# PA14_23720 (Putative translation initiation inhibitor), Pseudomonas aeruginosa

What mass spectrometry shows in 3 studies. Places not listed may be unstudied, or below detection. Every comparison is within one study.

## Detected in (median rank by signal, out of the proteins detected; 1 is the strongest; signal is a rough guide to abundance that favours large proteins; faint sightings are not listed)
pellicle biofilm: rank 80 of 1800 (1 study)

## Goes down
Pseudomonas aeruginosa UCBPP-PA14 cells in MOPS minimal medium | nutrient-replete growth vs 48 h nitrogen starvation | 5.4× (n=4)
Pseudomonas aeruginosa PA14 liquid cultures | 3 h vs 1 h of growth | 3.3× (n=4)